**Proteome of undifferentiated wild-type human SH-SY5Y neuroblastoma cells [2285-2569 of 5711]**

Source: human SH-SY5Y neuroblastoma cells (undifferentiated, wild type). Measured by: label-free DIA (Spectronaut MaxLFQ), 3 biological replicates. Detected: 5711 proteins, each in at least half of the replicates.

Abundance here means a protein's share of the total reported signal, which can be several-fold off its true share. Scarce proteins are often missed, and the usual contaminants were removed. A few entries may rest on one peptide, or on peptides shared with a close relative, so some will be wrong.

* CAB39, Calcium-binding protein 39 [Q9Y376]	24 ppm
* WDR44, WD repeat-containing protein 44 [Q5JSH3]	24 ppm
* SORCS1, VPS10 domain-containing receptor SorCS1 [Q8WY21]	24 ppm
* SDF4, 45 kDa calcium-binding protein [Q9BRK5]	24 ppm
* NIT1, Deaminated glutathione amidase [Q86X76]	24 ppm
* WASHC2C, WASH complex subunit 2C [Q9Y4E1]	24 ppm
* STRN4, Striatin-4 [Q9NRL3]	24 ppm
* THOC6, THO complex subunit 6 [Q86W42]	24 ppm
* SENP3, Sentrin-specific protease 3 [Q9H4L4]	24 ppm
* DIAPH1, Protein diaphanous homolog 1 [O60610]	24 ppm
* LGALS3, Galectin-3 [P17931]	23 ppm
* HK2, Hexokinase-2 [P52789]	23 ppm
* GPC6, Glypican-6 [Q9Y625]	23 ppm
* NUP37, Nucleoporin Nup37 [Q8NFH4]	23 ppm
* MAOA, Amine oxidase [flavin-containing] A [P21397]	23 ppm
* CLPTM1, Putative lipid scramblase CLPTM1 [O96005]	23 ppm
* VPS36, Vacuolar protein-sorting-associated protein 36 [Q86VN1]	23 ppm
* NDUFAF4, NADH dehydrogenase [ubiquinone] 1 alpha subcomplex assembly factor 4 [Q9P032]	23 ppm
* TIA1, Cytotoxic granule associated RNA binding protein TIA1 [P31483]	23 ppm
* STAG1, Cohesin subunit SA-1 [Q8WVM7]	23 ppm
* MGST3, Glutathione S-transferase 3, mitochondrial [O14880]	23 ppm
* GTF3C3, General transcription factor 3C polypeptide 3 [Q9Y5Q9]	23 ppm
* UBE2H, Ubiquitin-conjugating enzyme E2 H [P62256]	23 ppm
* CELF1, CUGBP Elav-like family member 1 [Q92879]	23 ppm
* CTBP2, C-terminal-binding protein 2 [P56545]	23 ppm
* ATP6V1F, V-type proton ATPase subunit F [Q16864]	23 ppm
* SCYL2, SCY1-like protein 2 [Q6P3W7]	23 ppm
* ATP5MJ, ATP synthase F(0) complex subunit j, mitochondrial [P56378]	23 ppm
* CHMP7, Charged multivesicular body protein 7 [Q8WUX9]	23 ppm
* SLC35A4, SLC35A4 upstream open reading frame protein [L0R6Q1]	23 ppm
* UBE2S, Ubiquitin-conjugating enzyme E2 S [Q16763]	23 ppm
* JUP, Junction plakoglobin [P14923]	23 ppm
* PRPS1, Ribose-phosphate pyrophosphokinase 1 [P60891]	23 ppm
* POLR3A, DNA-directed RNA polymerase III subunit RPC1 [O14802]	23 ppm
* NDUFAF2, NADH dehydrogenase [ubiquinone] 1 alpha subcomplex assembly factor 2 [Q8N183]	23 ppm
* VPS4B, Vacuolar protein sorting-associated protein 4B [O75351]	23 ppm
* ALDH16A1, Aldehyde dehydrogenase family 16 member A1 [Q8IZ83]	23 ppm
* METAP2, Methionine aminopeptidase 2 [P50579]	23 ppm
* EIF2B4, Translation initiation factor eIF2B subunit delta [Q9UI10]	23 ppm
* COX20, Cytochrome c oxidase assembly protein COX20, mitochondrial [Q5RI15]	23 ppm
* TACO1, Translational activator of cytochrome c oxidase 1 [Q9BSH4]	23 ppm
* MYL6B, Myosin light chain 6B [P14649]	23 ppm
* CWC15, Spliceosome-associated protein CWC15 homolog [Q9P013]	23 ppm
* MRPS18A, Large ribosomal subunit protein mL66 [Q9NVS2]	23 ppm
* DNAJC2, DnaJ homolog subfamily C member 2 [Q99543]	23 ppm
* HINT2, Adenosine 5'-monophosphoramidase HINT2 [Q9BX68]	23 ppm
* IRF2BP1, Interferon regulatory factor 2-binding protein 1 [Q8IU81]	23 ppm
* ABRAXAS2, BRISC complex subunit Abraxas 2 [Q15018]	23 ppm
* MGST2, Microsomal glutathione S-transferase 2 [Q99735]	22 ppm
* UQCRQ, Cytochrome b-c1 complex subunit 8 [O14949]	22 ppm
* RFC1, Replication factor C subunit 1 [P35251]	22 ppm
* BTAF1, TATA-binding protein-associated factor 172 [O14981]	22 ppm
* WRNIP1, ATPase WRNIP1 [Q96S55]	22 ppm
* EXOSC2, Exosome complex component RRP4 [Q13868]	22 ppm
* MRPS18B, Small ribosomal subunit protein mS40 [Q9Y676]	22 ppm
* MRPS16, Small ribosomal subunit protein bS16m [Q9Y3D3]	22 ppm
* LAMC1, Laminin subunit gamma-1 [P11047]	22 ppm
* ZC3H18, Isoform of Q86VM9, Zinc finger CCCH domain-containing protein 18 [E7ERS3]	22 ppm
* POGLUT1, Protein O-glucosyltransferase 1 [Q8NBL1]	22 ppm
* FSD1, Fibronectin type III and SPRY domain-containing protein 1 [Q9BTV5]	22 ppm
* PPP1CB, Serine/threonine-protein phosphatase PP1-beta catalytic subunit [P62140]	22 ppm
* PRKAG1, 5'-AMP-activated protein kinase subunit gamma-1 [P54619]	22 ppm
* AAMDC, Mth938 domain-containing protein [Q9H7C9]	22 ppm
* EFHD2, EF-hand domain-containing protein D2 [Q96C19]	22 ppm
* STAMBP, STAM-binding protein [O95630]	22 ppm
* ACTA1, Actin, alpha skeletal muscle [P68133]	22 ppm
* WDHD1, WD repeat and HMG-box DNA-binding protein 1 [O75717]	22 ppm
* BRAT1, Integrator complex assembly factor BRAT1 [Q6PJG6]	22 ppm
* ARID1B, AT-rich interactive domain-containing protein 1B [Q8NFD5]	22 ppm
* WDR48, WD repeat-containing protein 48 [Q8TAF3]	22 ppm
* TOLLIP, Toll-interacting protein [Q9H0E2]	22 ppm
* NDUFA7, NADH dehydrogenase [ubiquinone] 1 alpha subcomplex subunit 7 [O95182]	22 ppm
* HSP90AB2P, Putative heat shock protein HSP 90-beta 2 [Q58FF8]	22 ppm, found in 2 of 3
* NDUFV3, NADH dehydrogenase [ubiquinone] flavoprotein 3, mitochondrial [P56181]	22 ppm
* PPM1A, Protein phosphatase 1A [P35813]	22 ppm
* MBD3, Methyl-CpG-binding domain protein 3 [O95983]	22 ppm
* GPKOW, G-patch domain and KOW motifs-containing protein [Q92917]	22 ppm
* MRPL40, Large ribosomal subunit protein mL40 [Q9NQ50]	22 ppm
* DDX41, Probable ATP-dependent RNA helicase DDX41 [Q9UJV9]	22 ppm
* SLC35B2, Adenosine 3'-phospho 5'-phosphosulfate transporter 1 [Q8TB61]	22 ppm
* WDR33, pre-mRNA 3' end processing protein WDR33 [Q9C0J8]	22 ppm
* DRG2, Developmentally-regulated GTP-binding protein 2 [P55039]	22 ppm
* QRICH1, Transcriptional regulator QRICH1 [Q2TAL8]	22 ppm
* AFDN, Isoform of P55196, Afadin [H0Y8U8]	22 ppm
* MAVS, Mitochondrial antiviral-signaling protein [Q7Z434]	22 ppm
* CNIH4, Protein cornichon homolog 4 [Q9P003]	22 ppm
* DDRGK1, DDRGK domain-containing protein 1 [Q96HY6]	22 ppm
* ISY1, Pre-mRNA-splicing factor ISY1 homolog [Q9ULR0]	22 ppm
* TXN2, Thioredoxin, mitochondrial [Q99757]	22 ppm
* CSNK1A1, Casein kinase I isoform alpha [P48729]	22 ppm
* ARHGAP35, Rho GTPase-activating protein 35 [Q9NRY4]	21 ppm
* MRPL4, Large ribosomal subunit protein uL4m [Q9BYD3]	21 ppm
* RCL1, RNA 3'-terminal phosphate cyclase-like protein [Q9Y2P8]	21 ppm
* MPRIP, Myosin phosphatase Rho-interacting protein [Q6WCQ1]	21 ppm
* LARP4, La-related protein 4 [Q71RC2]	21 ppm
* SEH1L, Nucleoporin SEH1 [Q96EE3]	21 ppm
* LAMTOR3, Ragulator complex protein LAMTOR3 [Q9UHA4]	21 ppm
* UBR5, E3 ubiquitin-protein ligase UBR5 [O95071]	21 ppm
* ARPC1A, Actin-related protein 2/3 complex subunit 1A [Q92747]	21 ppm
* TM9SF4, Transmembrane 9 superfamily member 4 [Q92544]	21 ppm
* ASF1A, Histone chaperone ASF1A [Q9Y294]	21 ppm
* QDPR, Dihydropteridine reductase [P09417]	21 ppm
* MTOR, Serine/threonine-protein kinase mTOR [P42345]	21 ppm
* ACTR10, Actin-related protein 10 [Q9NZ32]	21 ppm
* CCDC51, Mitochondrial potassium channel [Q96ER9]	21 ppm
* ARID2, AT-rich interactive domain-containing protein 2 [Q68CP9]	21 ppm
* MRPL53, Large ribosomal subunit protein mL53 [Q96EL3]	21 ppm
* NXN, Nucleoredoxin [Q6DKJ4]	21 ppm
* AKAP13, A-kinase anchor protein 13 [Q12802]	21 ppm
* BCR, Breakpoint cluster region protein [P11274]	21 ppm
* STAU2, Double-stranded RNA-binding protein Staufen homolog 2 [Q9NUL3]	21 ppm
* DIMT1, Dimethyladenosine transferase [Q9UNQ2]	21 ppm
* PDLIM3, PDZ and LIM domain protein 3 [Q53GG5]	21 ppm
* NCOA7, Nuclear receptor coactivator 7 [Q8NI08]	21 ppm
* ACADSB, Short/branched chain specific acyl-CoA dehydrogenase, mitochondrial [P45954]	21 ppm
* DNAJA3, DnaJ homolog subfamily A member 3, mitochondrial [Q96EY1]	21 ppm
* PQBP1, Polyglutamine-binding protein 1 [O60828]	21 ppm
* PPP4C, Serine/threonine-protein phosphatase 4 catalytic subunit [P60510]	21 ppm
* ARL6IP4, ADP-ribosylation factor-like protein 6-interacting protein 4 [Q66PJ3]	21 ppm
* MRPS31, Small ribosomal subunit protein mS31 [Q92665]	21 ppm
* PTPN12, Tyrosine-protein phosphatase non-receptor type 12 [Q05209]	21 ppm
* PRRC2A, Protein PRRC2A [P48634]	21 ppm
* CMC1, COX assembly mitochondrial protein homolog [Q7Z7K0]	21 ppm
* JAGN1, Protein jagunal homolog 1 [Q8N5M9]	21 ppm
* RNF214, RING finger protein 214 [Q8ND24]	21 ppm
* PPCS, Phosphopantothenate--cysteine ligase [Q9HAB8]	21 ppm
* AKAP9, A-kinase anchor protein 9 [Q99996]	21 ppm
* PPIP5K2, Isoform of O43314, Inositol hexakisphosphate and diphosphoinositol-pentakisphosphate kinase 2 [A0A8V8TMN4]	21 ppm
* E9PSI1, readthrough, Transmembrane 9 superfamily member	21 ppm
* AGFG1, Arf-GAP domain and FG repeat-containing protein 1 [P52594]	21 ppm
* CFL2, Cofilin-2 [Q9Y281]	21 ppm
* MLLT11, Protein AF1q [Q13015]	21 ppm
* IGSF3, Immunoglobulin superfamily member 3 [O75054]	21 ppm
* TBCC, Tubulin-specific chaperone C [Q15814]	21 ppm
* XRCC4, DNA repair protein XRCC4 [Q13426]	21 ppm
* PRIM2, DNA primase large subunit [P49643]	21 ppm
* GUK1, Guanylate kinase [Q16774]	21 ppm
* TMCO1, Calcium load-activated calcium channel [Q9UM00]	21 ppm
* SMNDC1, Survival of motor neuron-related-splicing factor 30 [O75940]	21 ppm
* HELLS, Lymphoid-specific helicase [Q9NRZ9]	21 ppm
* IAH1, Isoamyl acetate-hydrolyzing esterase 1 homolog [Q2TAA2]	21 ppm
* NKRF, NF-kappa-B-repressing factor [O15226]	21 ppm
* GTF2A1, Transcription initiation factor IIA subunit 1 [P52655]	21 ppm
* YES1, Tyrosine-protein kinase Yes [P07947]	21 ppm
* LSM12, Protein LSM12 [Q3MHD2]	21 ppm
* TOR1A, Torsin-1A [O14656]	21 ppm
* CLTB, Clathrin light chain B [P09497]	21 ppm
* ITGAV, Integrin alpha-V [P06756]	21 ppm
* EXOSC9, Exosome complex component RRP45 [Q06265]	21 ppm
* MMS19, MMS19 nucleotide excision repair protein homolog [Q96T76]	21 ppm
* NOL11, Nucleolar protein 11 [Q9H8H0]	21 ppm
* MARK3, MAP/microtubule affinity-regulating kinase 3 [P27448]	21 ppm
* RBM22, Pre-mRNA-splicing factor RBM22 [Q9NW64]	21 ppm
* TPPP3, Tubulin polymerization-promoting protein family member 3 [Q9BW30]	21 ppm
* RNF2, E3 ubiquitin-protein ligase RING2 [Q99496]	21 ppm
* HPF1, Histone PARylation factor 1 [Q9NWY4]	21 ppm
* BRD3, Bromodomain-containing protein 3 [Q15059]	21 ppm
* DNPH1, 5-hydroxymethyl-dUMP N-hydrolase [O43598]	21 ppm
* ARFGAP1, ADP-ribosylation factor GTPase-activating protein 1 [Q8N6T3]	21 ppm
* ILKAP, Integrin-linked kinase-associated serine/threonine phosphatase 2C [Q9H0C8]	21 ppm
* DNMT3A, DNA (cytosine-5)-methyltransferase 3A [Q9Y6K1]	21 ppm
* LLGL1, Lethal(2) giant larvae protein homolog 1 [Q15334]	21 ppm
* RBMXL1, RNA binding motif protein, X-linked-like-1 [Q96E39]	21 ppm
* DDX24, ATP-dependent RNA helicase DDX24 [Q9GZR7]	21 ppm
* HDHD2, Haloacid dehalogenase-like hydrolase domain-containing protein 2 [Q9H0R4]	20 ppm
* ITPR1, Inositol 1,4,5-trisphosphate-gated calcium channel ITPR1 [Q14643]	20 ppm
* EGLN1, Egl nine homolog 1 [Q9GZT9]	20 ppm
* NT5C2, Cytosolic purine 5'-nucleotidase [P49902]	20 ppm
* SLC19A1, Isoform of P41440, Reduced folate transporter [H3BTQ3]	20 ppm
* GPHN, Gephyrin [Q9NQX3]	20 ppm
* EDC3, Enhancer of mRNA-decapping protein 3 [Q96F86]	20 ppm
* MAP2K1, Dual specificity mitogen-activated protein kinase kinase 1 [Q02750]	20 ppm
* PRIM1, DNA primase small subunit [P49642]	20 ppm
* MAK16, Protein MAK16 homolog [Q9BXY0]	20 ppm
* RABGAP1, Rab GTPase-activating protein 1 [Q9Y3P9]	20 ppm
* SPAG7, Sperm-associated antigen 7 [O75391]	20 ppm
* PLPBP, Pyridoxal phosphate homeostasis protein [O94903]	20 ppm
* ABHD11, sn-1-specific diacylglycerol lipase ABHD11 [Q8NFV4]	20 ppm
* ADISSP, Adipose-secreted signaling protein [Q9GZN8]	20 ppm
* PURB, Transcriptional regulator protein Pur-beta [Q96QR8]	20 ppm
* PIGS, GPI-anchor transamidase component PIGS [Q96S52]	20 ppm
* LSG1, Large subunit GTPase 1 homolog [Q9H089]	20 ppm
* TMEM97, Sigma intracellular receptor 2 [Q5BJF2]	20 ppm
* SPTLC2, Serine palmitoyltransferase 2 [O15270]	20 ppm
* MRPL10, Large ribosomal subunit protein uL10m [Q7Z7H8]	20 ppm
* AUP1, Lipid droplet-regulating VLDL assembly factor AUP1 [Q9Y679]	20 ppm
* GADD45GIP1, Large ribosomal subunit protein mL64 [Q8TAE8]	20 ppm
* DDX20, Probable ATP-dependent RNA helicase DDX20 [Q9UHI6]	20 ppm
* ANO6, Anoctamin-6 [Q4KMQ2]	20 ppm
* ME1, NADP-dependent malic enzyme [P48163]	20 ppm
* MSI1, RNA-binding protein Musashi homolog 1 [O43347]	20 ppm
* ANK2, Ankyrin-2 [Q01484]	20 ppm
* VPS33B, Vacuolar protein sorting-associated protein 33B [Q9H267]	20 ppm
* GON7, EKC/KEOPS complex subunit GON7 [Q9BXV9]	20 ppm
* SNAP29, Synaptosomal-associated protein 29 [O95721]	20 ppm
* NDUFS6, NADH dehydrogenase [ubiquinone] iron-sulfur protein 6, mitochondrial [O75380]	20 ppm
* REPS1, RalBP1-associated Eps domain-containing protein 1 [Q96D71]	20 ppm
* HECTD1, E3 ubiquitin-protein ligase HECTD1 [Q9ULT8]	20 ppm
* CNRIP1, CB1 cannabinoid receptor-interacting protein 1 [Q96F85]	20 ppm
* WIZ, Protein Wiz [O95785]	20 ppm
* IDH3B, Isocitrate dehydrogenase [NAD] subunit beta, mitochondrial [O43837]	20 ppm
* RAD23A, UV excision repair protein RAD23 homolog A [P54725]	20 ppm
* SCAF11, Protein SCAF11 [Q99590]	20 ppm
* POLA1, DNA polymerase alpha catalytic subunit [P09884]	20 ppm
* LEMD2, LEM domain-containing protein 2 [Q8NC56]	20 ppm
* CADM1, Cell adhesion molecule 1 [Q9BY67]	20 ppm
* SRGAP2, SLIT-ROBO Rho GTPase-activating protein 2 [O75044]	20 ppm
* SF3B5, Splicing factor 3B subunit 5 [Q9BWJ5]	20 ppm
* GPX7, Glutathione peroxidase 7 [Q96SL4]	20 ppm
* EIF2B5, Translation initiation factor eIF2B subunit epsilon [Q13144]	20 ppm
* BOD1L1, Biorientation of chromosomes in cell division protein 1-like 1 [Q8NFC6]	20 ppm
* WASF2, Actin-binding protein WASF2 [Q9Y6W5]	20 ppm
* NOB1, RNA-binding protein NOB1 [Q9ULX3]	20 ppm
* CTDSPL2, CTD small phosphatase-like protein 2 [Q05D32]	20 ppm
* UBA5, Ubiquitin-like modifier-activating enzyme 5 [Q9GZZ9]	20 ppm
* RBM5, RNA-binding protein 5 [P52756]	20 ppm
* TM9SF3, Transmembrane 9 superfamily member 3 [Q9HD45]	20 ppm
* DCLK1, Serine/threonine-protein kinase DCLK1 [O15075]	19 ppm
* CWF19L1, CWF19-like protein 1 [Q69YN2]	19 ppm
* SPOUT1, 28S rRNA (uridine-N(3))-methyltransferase [Q5T280]	19 ppm
* TMEM126A, Transmembrane protein 126A [Q9H061]	19 ppm
* DPCD, Protein DPCD [Q9BVM2]	19 ppm
* CDKN2C, Cyclin-dependent kinase 4 inhibitor C [P42773]	19 ppm
* STRN3, Striatin-3 [Q13033]	19 ppm
* DBR1, Lariat debranching enzyme [Q9UK59]	19 ppm
* MAP1S, Microtubule-associated protein 1S [Q66K74]	19 ppm
* MIX23, Protein MIX23 [Q4VC31]	19 ppm
* NCSTN, Nicastrin [Q92542]	19 ppm
* CDK9, Cyclin-dependent kinase 9 [P50750]	19 ppm
* NDUFB6, NADH dehydrogenase [ubiquinone] 1 beta subcomplex subunit 6 [O95139]	19 ppm
* RNASEH2B, Ribonuclease H2 subunit B [Q5TBB1]	19 ppm
* APPL2, DCC-interacting protein 13-beta [Q8NEU8]	19 ppm
* UBE3C, Ubiquitin-protein ligase E3C [Q15386]	19 ppm
* GSTZ1, Maleylacetoacetate isomerase [O43708]	19 ppm
* NGDN, Isoform of Q8NEJ9, Neuroguidin [A0A8V8TQS3]	19 ppm
* WDR26, Isoform of Q9H7D7, WD repeat-containing protein 26 [A0A499FIZ0]	19 ppm
* PPP4R1, Serine/threonine-protein phosphatase 4 regulatory subunit 1 [Q8TF05]	19 ppm
* FKBP5, Peptidyl-prolyl cis-trans isomerase FKBP5 [Q13451]	19 ppm
* LEO1, RNA polymerase-associated protein LEO1 [Q8WVC0]	19 ppm
* AS3MT, Arsenite methyltransferase [Q9HBK9]	19 ppm
* SEZ6L2, Seizure 6-like protein 2 [Q6UXD5]	19 ppm
* ELOA, Elongin-A [Q14241]	19 ppm
* COA6, Cytochrome c oxidase assembly factor 6 homolog [Q5JTJ3]	19 ppm
* GTF3C2, General transcription factor 3C polypeptide 2 [Q8WUA4]	19 ppm
* EPPK1, Epiplakin [P58107]	19 ppm
* LYN, Tyrosine-protein kinase Lyn [P07948]	19 ppm
* TPD52, Tumor protein D52 [P55327]	19 ppm
* STX7, Syntaxin-7 [O15400]	19 ppm
* GTPBP1, GTP-binding protein 1 [O00178]	19 ppm
* ATP6V0A1, V-type proton ATPase 116 kDa subunit a 1 [Q93050]	19 ppm
* DYNLT1, Dynein light chain Tctex-type 1 [P63172]	19 ppm
* NDUFS5, NADH dehydrogenase [ubiquinone] iron-sulfur protein 5 [O43920]	19 ppm
* UTP15, U3 small nucleolar RNA-associated protein 15 homolog [Q8TED0]	19 ppm
* BPTF, Nucleosome-remodeling factor subunit BPTF [Q12830]	19 ppm
* SNF8, Vacuolar-sorting protein SNF8 [Q96H20]	19 ppm
* CEND1, Cell cycle exit and neuronal differentiation protein 1 [Q8N111]	19 ppm
* MRC2, C-type mannose receptor 2 [Q9UBG0]	19 ppm
* NIPSNAP3A, Protein NipSnap homolog 3A [Q9UFN0]	19 ppm
* CHID1, Chitinase domain-containing protein 1 [Q9BWS9]	19 ppm
* ITGA2, Integrin alpha-2 [P17301]	19 ppm
* RAB9A, Ras-related protein Rab-9A [P51151]	19 ppm
* SNCA, Alpha-synuclein [P37840]	19 ppm
* GMPR2, GMP reductase 2 [Q9P2T1]	19 ppm
* LCLAT1, Lysocardiolipin acyltransferase 1 [Q6UWP7]	19 ppm
* ARPC1B, Actin-related protein 2/3 complex subunit 1B [O15143]	19 ppm
* JMJD6, Bifunctional arginine demethylase and lysyl-hydroxylase JMJD6 [Q6NYC1]	19 ppm
* POLE3, DNA polymerase epsilon subunit 3 [Q9NRF9]	19 ppm
* OGFR, Opioid growth factor receptor [Q9NZT2]	19 ppm
* M6PR, Cation-dependent mannose-6-phosphate receptor [P20645]	19 ppm
* CAMSAP1, Calmodulin-regulated spectrin-associated protein 1 [Q5T5Y3]	19 ppm
* TAX1BP3, Tax1-binding protein 3 [O14907]	19 ppm
* UBE2E2, Ubiquitin-conjugating enzyme E2 E2 [Q96LR5]	19 ppm
* GNAO1, Guanine nucleotide-binding protein G(o) subunit alpha [P09471]	19 ppm
* VMP1, Vacuole membrane protein 1 [Q96GC9]	19 ppm
* PIP4K2A, Phosphatidylinositol 5-phosphate 4-kinase type-2 alpha [P48426]	19 ppm
* RBM15B, Putative RNA-binding protein 15B [Q8NDT2]	19 ppm
* RBM6, RNA-binding protein 6 [P78332]	19 ppm
* DUSP23, Dual specificity protein phosphatase 23 [Q9BVJ7]	19 ppm
* H3BN98, readthrough, 40S ribosomal protein S15a	19 ppm
* CORO1A, Coronin-1A [P31146]	19 ppm
* FAM162A, Protein FAM162A [Q96A26]	19 ppm
* PXDN, Peroxidasin homolog [Q92626]	19 ppm
* TSSC4, U5 small nuclear ribonucleoprotein TSSC4 [Q9Y5U2]	18 ppm
* NOP10, H/ACA ribonucleoprotein complex subunit 3 [Q9NPE3]	18 ppm
* TRMT1L, tRNA (guanine(27)-N(2))-dimethyltransferase [Q7Z2T5]	18 ppm